== CFAP45, Cilia- and flagella-associated protein 45 in Chlamydomonas reinhardtii ==

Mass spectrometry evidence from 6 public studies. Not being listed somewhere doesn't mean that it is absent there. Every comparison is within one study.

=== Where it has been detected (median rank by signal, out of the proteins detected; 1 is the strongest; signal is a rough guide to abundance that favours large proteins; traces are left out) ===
- cultured cells	no. 1800 of 5300 (4 studies, 1200 to 4300)

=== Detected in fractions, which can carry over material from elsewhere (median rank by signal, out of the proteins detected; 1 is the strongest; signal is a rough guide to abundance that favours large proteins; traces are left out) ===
- cultured cells, cilia	no. 28 of 820 (1 study)
- cilia	no. 32 of 940 (1 study)